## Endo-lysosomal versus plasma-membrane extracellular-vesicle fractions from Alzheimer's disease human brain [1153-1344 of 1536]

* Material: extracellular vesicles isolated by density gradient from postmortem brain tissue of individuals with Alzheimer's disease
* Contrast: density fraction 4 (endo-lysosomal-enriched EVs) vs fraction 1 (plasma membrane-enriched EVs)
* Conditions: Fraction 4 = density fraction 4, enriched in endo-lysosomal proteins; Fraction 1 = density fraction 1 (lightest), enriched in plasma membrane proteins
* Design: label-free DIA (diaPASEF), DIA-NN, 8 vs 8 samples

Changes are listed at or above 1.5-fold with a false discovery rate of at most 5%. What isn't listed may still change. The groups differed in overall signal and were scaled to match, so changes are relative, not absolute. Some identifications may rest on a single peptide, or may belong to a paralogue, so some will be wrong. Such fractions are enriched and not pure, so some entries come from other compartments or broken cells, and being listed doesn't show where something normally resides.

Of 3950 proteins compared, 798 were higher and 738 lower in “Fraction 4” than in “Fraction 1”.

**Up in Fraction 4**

| Gene name | Protein | Fold | q |
| --- | --- | --- | --- |
| NHERF2 | Na(+)/H(+) exchange regulatory cofactor NHE-RF2 | 2× | 0.001 |
| SDHB | Succinate dehydrogenase [ubiquinone] iron-sulfur subunit, mitochondrial | 2× | 0.0002 |
| PANK4 | 4'-phosphopantetheine phosphatase | 2× | 0.02 |
| GART | Trifunctional purine biosynthetic protein adenosine-3 | 2× | 0.02 |
| ITM2C | Integral membrane protein 2C | 2× | 0.004 |
| WDR26 | WD repeat-containing protein 26 | 2× | 0.03 |
| RAPGEF2 | Rap guanine nucleotide exchange factor 2 | 2× | 0.02 |
| STXBP1 | Syntaxin-binding protein 1 | 2× | 0.01 |
| CLTA | Clathrin light chain A | 2× | 0.01 |
| GJA1 | Gap junction alpha-1 protein | 2× | 0.0003 |
| TCIRG1/ATP6V0A1/ATP6V0A4/… | V-type proton ATPase 116 kDa subunit a 3 | 2× | 0.0005 |
| DNAJC6 | Auxilin | 2× | 0.002 |
| MOGS | Mannosyl-oligosaccharide glucosidase | 2× | 0.0007 |
| EPB41L3 | Band 4.1-like protein 3 | 2× | 0.001 |
| LAMP5 | Lysosome-associated membrane glycoprotein 5 | 2× | 0.01 |
| ERLIN2 | Erlin-2 | 2× | 0.0009 |
| RUVBL1 | RuvB-like 1 | 1.9× | 0.01 |
| TXNDC5 | Thioredoxin domain-containing protein 5 | 1.9× | 0.006 |
| DNAJB2 | DnaJ homolog subfamily B member 2 | 1.9× | 0.02 |
| KIF21A | Kinesin-like protein KIF21A | 1.9× | 0.002 |
| CMTM5 | CKLF-like MARVEL transmembrane domain-containing protein 5 | 1.9× | 0.03 |
| VPS45 | Vacuolar protein sorting-associated protein 45 | 1.9× | 0.007 |
| SACM1L | Phosphatidylinositol-3-phosphatase SAC1 | 1.9× | 0.03 |
| HIP1R | Huntingtin-interacting protein 1-related protein | 1.9× | 0.02 |
| MYDGF | Myeloid-derived growth factor | 1.9× | 0.002 |
| UQCRFS1 | Cytochrome b-c1 complex subunit Rieske, mitochondrial | 1.9× | 0.002 |
| NDUFS5 | NADH dehydrogenase [ubiquinone] iron-sulfur protein 5 | 1.9× | 0.009 |
| PPP2R1A | Serine/threonine-protein phosphatase 2A 65 kDa regulatory subunit A alpha isoform | 1.9× | 0.001 |
| TOR1A | Torsin-1A | 1.9× | 0.01 |
| SVOP | Synaptic vesicle 2-related protein | 1.9× | 0.05 |
| TOMM40 | Mitochondrial import receptor subunit TOM40 homolog | 1.9× | 0.01 |
| NDUFB9 | NADH dehydrogenase [ubiquinone] 1 beta subcomplex subunit 9 | 1.9× | 0.01 |
| ABR | Active breakpoint cluster region-related protein | 1.9× | 0.04 |
| SERINC3 | Serine incorporator 3 | 1.9× | 0.01 |
| NDUFS2 | NADH dehydrogenase [ubiquinone] iron-sulfur protein 2, mitochondrial | 1.9× | 0.002 |
| SLC12A5 | Solute carrier family 12 member 5 | 1.9× | 0.02 |
| NCKIPSD | NCK-interacting protein with SH3 domain | 1.9× | 0.04 |
| AAK1 | AP2-associated protein kinase 1 | 1.9× | 0.006 |
| PGRMC2 | Membrane-associated progesterone receptor component 2 | 1.9× | 0.01 |
| ENDOD1 | Endonuclease domain-containing 1 protein | 1.9× | 0.0003 |
| ATP9A | Probable phospholipid-transporting ATPase IIA | 1.9× | 0.0003 |
| PTGFRN | Prostaglandin F2 receptor negative regulator | 1.9× | 0.008 |
| PIGS | GPI-anchor transamidase component PIGS | 1.9× | 0.01 |
| EPPK1/PLEC | Epiplakin | 1.9× | 0.05 |
| CD81 | CD81 antigen | 1.9× | 0.0005 |
| OGFRL1 | Opioid growth factor receptor-like protein 1 | 1.9× | 0.03 |
| ESYT2 | Extended synaptotagmin-2 | 1.9× | 0.007 |
| GALNT16 | Polypeptide N-acetylgalactosaminyltransferase 16 | 1.9× | 0.04 |
| AQP4 | Aquaporin-4 | 1.9× | 0.003 |
| SNX1 | Sorting nexin-1 | 1.9× | 0.008 |
| IQSEC1 | IQ motif and SEC7 domain-containing protein 1 | 1.9× | 0.003 |
| PON2 | Serum paraoxonase/arylesterase 2 | 1.9× | 0.003 |
| TMED2 | Transmembrane emp24 domain-containing protein 2 | 1.9× | 0.001 |
| ACP2 | Lysosomal acid phosphatase | 1.9× | 0.002 |
| SLC9A6 | Sodium/hydrogen exchanger 6 | 1.9× | 0.03 |
| DPM1 | Dolichol-phosphate mannosyltransferase subunit 1 | 1.9× | 0.006 |
| CALU | Calumenin | 1.9× | 0.004 |
| MAPK8IP3 | C-Jun-amino-terminal kinase-interacting protein 3 | 1.9× | 0.009 |
| NENF | Neudesin | 1.9× | 0.01 |
| FCGRT | IgG receptor FcRn large subunit p51 | 1.8× | 0.004 |
| DDOST | Dolichyl-diphosphooligosaccharide--protein glycosyltransferase 48 kDa subunit | 1.8× | 0.001 |
| MTOR | Serine/threonine-protein kinase mTOR | 1.8× | 0.03 |
| DNM1L | Dynamin-1-like protein | 1.8× | 0.01 |
| MSMO1 | Methylsterol monooxygenase 1 | 1.8× | 0.004 |
| SRPRB | Signal recognition particle receptor subunit beta | 1.8× | 0.05 |
| CLSTN1 | Calsyntenin-1 | 1.8× | 0.008 |
| SV2A | Synaptic vesicle glycoprotein 2A | 1.8× | 0.0005 |
| KIF5C | Kinesin heavy chain isoform 5C | 1.8× | 0.02 |
| SEL1L | Protein sel-1 homolog 1 | 1.8× | 0.01 |
| SLC9A7 | Sodium/hydrogen exchanger 7 | 1.8× | 0.02 |
| SLC25A1 | Tricarboxylate transport protein, mitochondrial | 1.8× | 0.007 |
| RABGAP1 | Rab GTPase-activating protein 1 | 1.8× | 0.02 |
| SNX2 | Sorting nexin-2 | 1.8× | 0.01 |
| AGPS | Alkyldihydroxyacetonephosphate synthase, peroxisomal | 1.8× | 0.01 |
| HSPA13 | Heat shock 70 kDa protein 13 | 1.8× | 0.01 |
| SLC1A3/SLC1A6 | Excitatory amino acid transporter 1 | 1.8× | 0.04 |
| HSD17B4 | Peroxisomal multifunctional enzyme type 2 | 1.8× | 0.0004 |
| SLC12A6 | Solute carrier family 12 member 6 | 1.8× | 0.006 |
| HADHB | Trifunctional enzyme subunit beta, mitochondrial | 1.8× | 0.005 |
| ATG3 | Ubiquitin-like-conjugating enzyme ATG3 | 1.8× | 0.04 |
| PCYOX1 | Prenylcysteine oxidase 1 | 1.8× | 0.0005 |
| OTUB1 | Ubiquitin thioesterase OTUB1 | 1.8× | 0.02 |
| PDIA6 | Protein disulfide-isomerase A6 | 1.8× | 0.001 |
| FAAH | Fatty-acid amide hydrolase 1 | 1.8× | 0.006 |
| TMED7 | Transmembrane emp24 domain-containing protein 7 | 1.8× | 0.002 |
| CHMP4B | Charged multivesicular body protein 4b | 1.8× | 0.003 |
| ENPP4 | Bis(5'-adenosyl)-triphosphatase ENPP4 | 1.8× | 0.002 |
| ATP5F1C | ATP synthase F(1) complex subunit gamma, mitochondrial | 1.8× | 0.01 |
| SLC1A2 | Excitatory amino acid transporter 2 | 1.8× | 0.0003 |
| TUBB2A/TUBB2B | Tubulin beta-2A chain | 1.8× | 0.003 |
| CSDE1 | Cold shock domain-containing protein E1 | 1.8× | 0.05 |
| STXBP3 | Syntaxin-binding protein 3 | 1.8× | 0.03 |
| PRDX4 | Peroxiredoxin-4 | 1.8× | 0.008 |
| ADD2 | Beta-adducin | 1.8× | 0.003 |
| SLC30A3 | Probable proton-coupled zinc antiporter SLC30A3 | 1.8× | 0.003 |
| B4GAT1 | Beta-1,4-glucuronyltransferase 1 | 1.8× | 0.02 |

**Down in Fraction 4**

| Symbol | Protein name | Fold | q |
| --- | --- | --- | --- |
| DDB1 | DNA damage-binding protein 1 | 1.8× | 0.002 |
| MT3 | Metallothionein-3 | 1.8× | 0.0009 |
| COTL1 | Coactosin-like protein | 1.8× | 0.003 |
| TSPAN2 | Tetraspanin-2 | 1.8× | 0.008 |
| LAMC1 | Laminin subunit gamma-1 | 1.8× | 0.01 |
| DAG1 | Dystroglycan 1 | 1.7× | 0.002 |
| WDR77 | Methylosome protein WDR77 | 1.7× | 0.01 |
| CNTN1 | Contactin-1 | 1.7× | 0.0003 |
| TKFC | Triokinase/FMN cyclase | 1.7× | 0.01 |
| RAB5B | Ras-related protein Rab-5B | 1.7× | 0.003 |
| BCAN | Brevican core protein | 1.7× | 0.001 |
| FOLH1/FOLH1B | Glutamate carboxypeptidase 2 | 1.7× | 0.002 |
| MAT2B | Methionine adenosyltransferase 2 subunit beta | 1.7× | 0.004 |
| ALDH1A1 | Aldehyde dehydrogenase 1A1 | 1.7× | 0.0005 |
| NECTIN2 | Nectin-2 | 1.7× | 0.05 |
| CADM3 | Cell adhesion molecule 3 | 1.7× | 0.0003 |
| UBE2K | Ubiquitin-conjugating enzyme E2 K | 1.7× | 0.004 |
| NT5DC1 | 5'-nucleotidase domain-containing protein 1 | 1.7× | 0.04 |
| GRM3 | Metabotropic glutamate receptor 3 | 1.7× | 0.002 |
| PIP5KL1 | Phosphatidylinositol 4-phosphate 5-kinase-like protein 1 | 1.7× | 0.03 |
| MAP1LC3B2/MAP1LC3B | Microtubule-associated protein 1 light chain 3 beta 2 | 1.7× | 0.002 |
| ITGAL | Integrin alpha-L | 1.7× | 0.01 |
| GSTT1 | Glutathione S-transferase theta-1 | 1.7× | 0.003 |
| HSDL2 | Hydroxysteroid dehydrogenase-like protein 2 | 1.7× | 0.01 |
| STIP1 | Stress-induced-phosphoprotein 1 | 1.7× | 0.001 |
| DDAH2 | Putative hydrolase DDAH2 | 1.7× | 0.002 |
| CUL5 | Cullin-5 | 1.7× | 0.007 |
| PRPSAP1 | Phosphoribosyl pyrophosphate synthase-associated protein 1 | 1.7× | 0.008 |
| GGCT | Gamma-glutamylcyclotransferase | 1.7× | 0.02 |
| TXNL1 | Thioredoxin-like protein 1 | 1.7× | 0.005 |
| LACTB2 | Endoribonuclease LACTB2 | 1.7× | 0.01 |
| ENAH | Protein enabled homolog | 1.7× | 0.04 |
| CD200 | OX-2 membrane glycoprotein | 1.7× | 0.003 |
| RGN | Regucalcin | 1.7× | 0.01 |
| FKBP3 | Peptidyl-prolyl cis-trans isomerase FKBP3 | 1.7× | 0.004 |
| CNTNAP1 | Contactin-associated protein 1 | 1.7× | 0.0004 |
| RAB5A/RAB5C/RAB5B | Ras-related protein Rab-5A | 1.7× | 0.0009 |
| GRM2 | Metabotropic glutamate receptor 2 | 1.7× | 0.007 |
| BLVRA | Biliverdin reductase A | 1.7× | 0.004 |
| MTAP | S-methyl-5'-thioadenosine phosphorylase | 1.7× | 0.006 |
| FLNC | Filamin-C | 1.7× | 0.003 |
| WDR45B | WD repeat domain phosphoinositide-interacting protein 3 | 1.7× | 0.03 |
| CRYL1 | Lambda-crystallin homolog | 1.7× | 0.003 |
| DECR1 | 2,4-dienoyl-CoA reductase [(3E)-enoyl-CoA-producing], mitochondrial | 1.7× | 0.004 |
| IDH3G | Isocitrate dehydrogenase [NAD] subunit gamma, mitochondrial | 1.7× | 0.006 |
| ENTPD3 | Ectonucleoside triphosphate diphosphohydrolase 3 | 1.7× | 0.003 |
| ECHDC1 | Ethylmalonyl-CoA decarboxylase | 1.7× | 0.005 |
| RAB8A | Ras-related protein Rab-8A | 1.7× | 0.002 |
| S100A13 | Protein S100-A13 | 1.7× | 0.03 |
| MAL2 | Protein MAL2 | 1.7× | 0.002 |
| GSTM1/GSTM5/GSTM4 | Glutathione S-transferase Mu 1 | 1.7× | 0.03 |
| CAND1 | Cullin-associated NEDD8-dissociated protein 1 | 1.7× | 0.002 |
| ECI1 | Enoyl-CoA delta isomerase 1, mitochondrial | 1.7× | 0.006 |
| GNS | N-acetylglucosamine-6-sulfatase | 1.7× | 0.03 |
| ECI2 | Enoyl-CoA delta isomerase 2 | 1.7× | 0.03 |
| NIPSNAP3A | Protein NipSnap homolog 3A | 1.7× | 0.003 |
| TBCA | Tubulin-specific chaperone A | 1.7× | 0.03 |
| H1-0 | Histone H1.0 | 1.7× | 0.02 |
| ACOT2/ACOT1 | Acyl-coenzyme A thioesterase 2, mitochondrial | 1.7× | 0.03 |
| HSPA9 | Stress-70 protein, mitochondrial | 1.7× | 0.001 |
| ALDH6A1 | Methylmalonate-semialdehyde/malonate-semialdehyde dehydrogenase [acylating], mitochondrial | 1.7× | 0.009 |
| CEND1 | Cell cycle exit and neuronal differentiation protein 1 | 1.7× | 0.05 |
| PSMA2 | Proteasome subunit alpha type-2 | 1.7× | 0.008 |
| PTPRZ1 | Receptor-type tyrosine-protein phosphatase zeta | 1.7× | 0.004 |
| CADM2 | Cell adhesion molecule 2 | 1.7× | 0.002 |
| PCCA | Propionyl-CoA carboxylase alpha chain, mitochondrial | 1.6× | 0.03 |
| TBC1D24 | TBC1 domain family member 24 | 1.6× | 0.003 |
| DCTD | Deoxycytidylate deaminase | 1.6× | 0.03 |
| GGT3P/GGT1 | Putative glutathione hydrolase 3 proenzyme | 1.6× | 0.007 |
| ME2 | NAD-dependent malic enzyme, mitochondrial | 1.6× | 0.006 |
| GSTM2 | Glutathione S-transferase Mu 2 | 1.6× | 0.0008 |
| TFG | Protein TFG | 1.6× | 0.03 |
| ITGAV | Integrin alpha-V | 1.6× | 0.002 |
| NRXN3 | Neurexin-3 | 1.6× | 0.006 |
| HNRNPK | Heterogeneous nuclear ribonucleoprotein K | 1.6× | 0.009 |
| PCLO | Protein piccolo | 1.6× | 0.02 |
| GRB7 | Growth factor receptor-bound protein 7 | 1.6× | 0.04 |
| ITGA2 | Integrin alpha-2 | 1.6× | 0.02 |
| SUB1 | Activated RNA polymerase II transcriptional coactivator p15 | 1.6× | 0.02 |
| CAPZA1 | F-actin-capping protein subunit alpha-1 | 1.6× | 0.002 |
| ACOT7 | Cytosolic acyl coenzyme A thioester hydrolase | 1.6× | 0.007 |
| QNG1 | Queuosine 5'-phosphate N-glycosylase/hydrolase | 1.6× | 0.03 |
| G6PD | Glucose-6-phosphate 1-dehydrogenase | 1.6× | 0.003 |
| TSNAX | Translin-associated protein X | 1.6× | 0.02 |
| CRTAC1 | Cartilage acidic protein 1 | 1.6× | 0.05 |
| ACTN1 | Alpha-actinin-1 | 1.6× | 0.002 |
| CNTN2 | Contactin-2 | 1.6× | 0.006 |
| GRIN2B | Glutamate receptor ionotropic, NMDA 2B | 1.6× | 0.02 |
| ANXA5 | Annexin A5 | 1.6× | 0.001 |
| CHL1 | Neural cell adhesion molecule L1-like protein | 1.6× | 0.005 |
| NPC2 | NPC intracellular cholesterol transporter 2 | 1.6× | 0.009 |
| TPP2 | Tripeptidyl-peptidase 2 | 1.6× | 0.005 |
| TF | Serotransferrin | 1.6× | 0.003 |
| CUL3 | Cullin-3 | 1.6× | 0.007 |
| SUMO3/SUMO2 | Small ubiquitin-related modifier 3 | 1.6× | 0.02 |
| MYADM | Myeloid-associated differentiation marker | 1.6× | 0.005 |